Mus musculus Adam10 (Disintegrin and metalloproteinase domain-containing protein 10) [O35598] (entries 1 to 186 of 373)

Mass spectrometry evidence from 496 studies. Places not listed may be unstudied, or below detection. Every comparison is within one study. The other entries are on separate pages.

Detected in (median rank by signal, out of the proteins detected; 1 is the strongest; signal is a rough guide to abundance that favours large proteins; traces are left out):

- kidney glomerulus | #280 of 8800 (1 study)
- glomeruli | #450 of 9700 (1 study)
- sciatic nerve | #710 of 5500 (6 studies, 410 to 1700)
- gonadal white adipocytes | #870 of 7600 (1 study)
- intestinal epithelial cells | #860 of 7300 (1 study)
- NCU10K cells | #610 of 3600 (1 study)
- liver-recruited macrophages | #700 of 4600 (1 study)
- cortical astrocytes | #830 of 6500 (1 study)
- mast cells | #850 of 6600 (1 study)
- MII oocytes | #760 of 5200 (3 studies, 540 to 1400)
- glomerular endothelial cells | #720 of 4000 (1 study)
- podocytes | #860 of 5500 (2 studies, 240 to 1500)
- T-cell blasts | #760 of 4100 (1 study)
- late 1-cell embryo | #870 of 5200 (2 studies, 710 to 1000)
- liver endothelial cells | #780 of 4100 (1 study)
- dorsal root ganglion | #1200 of 7900 (3 studies, 510 to 1200)
- colon epithelium (Mus musculus with Citrobacter rodentium) | #1000 of 6300 (1 study)
- late 2-cell embryo | #950 of 5200 (2 studies, 790 to 1100)
- pancreatic cancer cells | #1100 of 7100 (1 study)
- glomerulus | #870 of 4200 (5 studies, 440 to 920)
- liver sinusoidal endothelial cells | #1100 of 6500 (1 study)
- GT1-7 cells | #860 of 3700 (1 study)
- kidney tubules | #1100 of 6100 (2 studies)
- bone marrow inflammatory monocytes | #1200 of 6700 (1 study)
- mesangial cells | #850 of 3500 (1 study)
- lineage-negative bone marrow cells | #930 of 4000 (1 study)
- stomach | #1300 of 7700 (3 studies, 1100 to 1600)
- colon (Mus musculus with Citrobacter rodentium) | #1100 of 4700 (1 study)
- brain endothelial cells | #1000 of 4300 (5 studies, 910 to 1200)
- lung | #1200 of 5700 (18 studies, middle half 960 to 1500)
- blood progenitor cells | #1500 of 8300 (1 study)
- intestine | #1400 of 7600 (3 studies, 950 to 2100)
- blood plasma | #510 of 950 (2 studies, 480 to 530)
- gastric epithelial cells | #1100 of 4400 (1 study)
- ileum | #1300 of 6100 (1 study)
- small intestine epithelium | #1100 of 4200 (2 studies, 600 to 1600)
- colon epithelial cells | #1200 of 4700 (5 studies, 760 to 2500)
- reticulocytes | #760 of 2000 (1 study)
- pancreatic epithelial cells | #1300 of 5400 (1 study)
- midbrain | #1200 of 5100 (1 study)
- Hoxb8 progenitor cells | #1200 of 4800 (1 study)
- bone marrow monocytes | #1100 of 4100 (1 study)
- AML cells | #1300 of 5600 (1 study)
- large intestine | #1500 of 7300 (1 study)
- NSC-34 cells | #1400 of 6300 (1 study)
- bone marrow neutrophils | #1200 of 4000 (3 studies, 1000 to 2000)
- oocytes | #1100 of 3600 (5 studies, 630 to 3000)
- distal colon | #1400 of 6000 (1 study)
- spleen | #1500 of 6300 (12 studies, middle half 1300 to 2000)
- bone marrow | #1300 of 4400 (4 studies, 940 to 1700)
- blood basophils | #1200 of 3700 (1 study)
- thalamus | #1800 of 8800 (1 study)
- femur | #1500 of 6200 (1 study)
- pelvis | #1500 of 6100 (1 study)
- MEF cells | #1400 of 5100 (1 study)
- forearm bone | #1600 of 6400 (1 study)
- cortex | #1600 of 6700 (1 study)
- E0771 cells | #1500 of 6000 (1 study)
- full-grown oocytes | #1200 of 3800 (2 studies, 910 to 1600)
- blood myeloid cells | #1600 of 6000 (1 study)
- back skin dermis | #890 of 1900 (1 study)
- activated CD4+ T cells | #1400 of 4600 (2 studies, 1100 to 1700)
- spinal cord | #1500 of 5300 (2 studies, 1300 to 1700)
- proximal colon | #1600 of 5900 (1 study)
- calvaria | #1400 of 4600 (1 study)
- Hoxb8-derived neutrophils | #1300 of 3900 (1 study)
- small intestine | #1600 of 6000 (2 studies, 1200 to 2100)
- C2C12 cells | #1700 of 6100 (2 studies, 1300 to 2100)
- TtT/GF cells | #960 of 2000 (1 study)
- Ba/F3 cells | #1600 of 5300 (2 studies)
- N9 microglia | #1700 of 6300 (1 study)
- preMegE bone marrow progenitors | #1400 of 4200 (1 study)
- ML-1 cells | #1900 of 7000 (1 study)
- immortalized bone marrow-derived macrophages | #1700 of 5700 (2 studies, 720 to 2700)
- cardiac outflow tract | #1800 of 6200 (1 study)
- thoracic aorta | #2100 of 7900 (1 study)
- KP-1 cells | #1400 of 3600 (1 study)
- lens | #1300 of 3100 (2 studies, 1200 to 1400)
- CD4+ T cells | #2000 of 7200 (4 studies, 1800 to 3300)
- macrophages | #1700 of 5500 (2 studies, 1700 to 1800)
- J774A.1 cells | #1800 of 5900 (1 study)
- forebrain | #2100 of 7600 (1 study)
- lung fibroblasts | #2000 of 7100 (1 study)
- peritoneal macrophages | #2000 of 6800 (1 study)
- spinal cord macrophages | #2200 of 8400 (1 study)
- morula | #1600 of 4300 (2 studies, 1200 to 2000)
- bone marrow-derived macrophages | #1900 of 6200 (7 studies, 1200 to 3100)
- cerebrospinal fluid | #1200 of 2200 (3 studies, 720 to 1600)
- bone marrow pro/pre-B cells | #1600 of 4200 (1 study)
- subcutaneous adipose tissue | #2000 of 6200 (2 studies, 1900 to 2000)
- neural stem cells | #2000 of 6500 (2 studies, 1900 to 2100)
- gonadal adipose tissue | #2000 of 6400 (1 study)
- jejunum | #1900 of 5400 (3 studies, 840 to 2200)
- kidney | #1900 of 5200 (24 studies, middle half 1600 to 2100)
- cultured microglia | #2200 of 7000 (1 study)
- paw skin | #2200 of 6900 (2 studies, 1800 to 2500)
- KPK cells | #1600 of 3700 (1 study)
- visceral adipose tissue | #2100 of 6300 (2 studies, 2000 to 2200)
- ear dermis | #1200 of 2000 (1 study)
- hematopoietic progenitor cells | #2100 of 6600 (1 study)
- muscle stem cells | #2000 of 5900 (2 studies, 290 to 3800)
- adipose tissue | #2100 of 6500 (1 study)
- mini-oocytes | #2100 of 6000 (1 study)
- NIH-3T3 cells | #2000 of 5700 (5 studies, 1500 to 3400)
- lung neutrophils | #1700 of 4000 (2 studies, 1400 to 2000)
- preCFU-E bone marrow progenitors | #1800 of 4400 (1 study)
- synovial fluid | #1200 of 2000 (1 study)
- splenic red pulp macrophages | #2200 of 6400 (1 study)
- pancreas | #2400 of 7400 (2 studies, 2000 to 2800)
- Th2 cells | #2400 of 7200 (2 studies, 2200 to 2500)
- bEnd.3 cells | #2000 of 5300 (2 studies, 1600 to 2400)
- microglia | #2200 of 6000 (9 studies, middle half 1800 to 2900)
- ovary | #2300 of 6900 (2 studies, 2000 to 2700)
- blastocyst | #2000 of 5200 (2 studies, 1200 to 2900)
- skin fibroblasts | #2100 of 5400 (1 study)
- spinal cord stem cell cultures | #2000 of 4900 (1 study)
- corpus callosum | #2100 of 5100 (2 studies, 1600 to 2500)
- MIN6 cells | #2200 of 5600 (2 studies, 1400 to 3000)
- Hoxb8-FL cells | #1500 of 2600 (1 study)
- sperm | #1900 of 4200 (1 study)
- Hoxb8-derived macrophages | #2100 of 5100 (2 studies, 2000 to 2200)
- γδT17 cells | #2300 of 6100 (1 study)
- epididymal white adipose tissue | #2200 of 5500 (4 studies, 1400 to 2800)
- astrocytes | #2400 of 6800 (2 studies, 1000 to 3900)
- intestinal organoids | #2000 of 4600 (3 studies, 1300 to 2900)
- peritoneal exudate cells | #2000 of 4700 (1 study)
- embryo | #2200 of 5400 (2 studies, 770 to 3600)
- cortical GFP-negative cells | #2000 of 4700 (1 study)
- peritoneal mast cells | #2000 of 4700 (1 study)
- hepatoma cells | #2800 of 8600 (1 study)
- peripheral nerve | #1600 of 2900 (1 study)
- subcutaneous white adipose tissue | #2300 of 6100 (3 studies, 2000 to 2900)
- embryonic fibroblasts | #2400 of 6500 (17 studies, middle half 2100 to 2700)
- right atrium | #2200 of 5500 (2 studies, 2000 to 2500)
- preosteoclasts | #2300 of 5600 (1 study)
- somites | #2700 of 7500 (1 study)
- alveolar macrophages | #2000 of 4000 (1 study)
- CD8+ T cells | #2500 of 6700 (11 studies, middle half 2500 to 3400)
- anterior presomitic mesoderm | #2700 of 7500 (1 study)
- diaphragm | #2400 of 6100 (1 study)
- thymus | #2800 of 7900 (2 studies, 2200 to 3400)
- left atrium | #2300 of 5300 (2 studies, 2100 to 2500)
- posterior presomitic mesoderm | #2700 of 7400 (1 study)
- cerebellum | #2600 of 6600 (5 studies, 2200 to 3100)
- cecum | #2100 of 4200 (1 study)
- alveolar type 2 cells | #2000 of 3700 (1 study)
- cortical neurons | #2600 of 6500 (4 studies, 1900 to 4100)
- superior mesenteric artery | #1600 of 2400 (1 study)
- quadriceps muscle | #2000 of 4000 (1 study)
- AML12 cells | #2100 of 4100 (3 studies, 1800 to 2200)
- hippocampus | #2300 of 5100 (26 studies, middle half 1900 to 2700)
- lymph node T cells | #2700 of 7000 (1 study)
- pulmonary artery smooth muscle cells | #1500 of 2200 (1 study)
- pancreatic islets | #2800 of 7200 (4 studies, 2200 to 4800)
- B16-F10 cells | #2800 of 7400 (1 study)
- brown adipose tissue | #2500 of 6000 (5 studies, 1300 to 3200)
- aorta | #2200 of 4400 (3 studies, 2200 to 2500)
- cardiomyocytes | #2500 of 5500 (1 study)
- hippocampal neurons | #2900 of 7300 (2 studies, 1900 to 3800)
- circle of Willis | #2100 of 4000 (1 study)
- IMG microglial cells | #2900 of 7700 (2 studies, 2100 to 3800)
- striatum | #2600 of 6100 (6 studies, 2000 to 3300)
- activated B cells | #3000 of 7800 (2 studies, 2400 to 3600)
- cerebral cortex | #2800 of 6500 (8 studies, middle half 2500 to 3200)
- colon | #2200 of 3900 (9 studies, middle half 1600 to 2300)
- nucleus accumbens | #2500 of 5400 (1 study)
- muscle | #2100 of 3500 (1 study)
- neuroblastoma tumor | #3200 of 8200 (2 studies, 2900 to 3400)
- fibroblasts | #2800 of 6400 (2 studies)
- prostate | #2000 of 3100 (2 studies, 1900 to 2000)
- right ventricle | #2500 of 4900 (3 studies, 2300 to 2700)
- lung adenocarcinoma cells | #2600 of 5500 (1 study)
- B cells | #2900 of 6800 (2 studies, 2500 to 3300)
- cancer-associated fibroblasts | #2700 of 5500 (1 study)
- MutuDC cells | #2900 of 6400 (1 study)
- retina | #2900 of 6100 (5 studies, 2400 to 3700)
- osteoclasts | #2100 of 3400 (1 study)
- brain | #2800 of 6000 (28 studies, middle half 2200 to 3000)
- naive CD4+ T cells | #2400 of 4200 (2 studies, 2300 to 2500)
- Paneth cells | #2500 of 4600 (1 study)
- lung tumor | #2600 of 5000 (2 studies, 2600 to 2700)
- submandibular gland | #2300 of 3900 (1 study)
- MH22a cells | #3000 of 6300 (1 study)
- cortico-hippocampal neurons | #2400 of 4000 (1 study)
- tenocytes | #3000 of 6200 (1 study)
- immortalized macrophages | #2700 of 4900 (1 study)